== Glycine max LOC100786288 (SAP domain-containing protein) ==

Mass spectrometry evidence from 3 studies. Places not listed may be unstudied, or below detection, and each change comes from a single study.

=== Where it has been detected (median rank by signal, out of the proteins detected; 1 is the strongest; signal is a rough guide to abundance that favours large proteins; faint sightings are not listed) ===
- radicle [rank 1400 of 3100 (1 study)]
- root [rank 2700 of 5500 (1 study)]
- leaf [rank 4200 of 7200 (1 study)]

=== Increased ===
- flooding (2 days) vs non-flooded, in wild type — roots including hypocotyl of 4-day-old soybean seedlings, cultivar Enrei — 1.7× (n=3)
- flooding (2 days) vs non-flooded, in mutant line — roots including hypocotyl of 4-day-old soybean seedlings, flooding-tolerant mutant line — 1.7× (n=3)